SDHB – Succinate dehydrogenase [ubiquinone] iron-sulfur subunit, mitochondrial in Canis lupus

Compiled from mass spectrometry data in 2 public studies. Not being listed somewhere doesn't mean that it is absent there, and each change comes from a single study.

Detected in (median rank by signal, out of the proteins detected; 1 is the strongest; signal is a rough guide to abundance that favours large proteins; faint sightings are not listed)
endothelial colony-forming cells	#890 of 7200 (1 study)
MDCK cells (Canis lupus familiaris with Influenza A virus)	#570 of 1300 (1 study)
SI-6 cells (Canis lupus familiaris with Influenza A virus)	#600 of 1300 (1 study)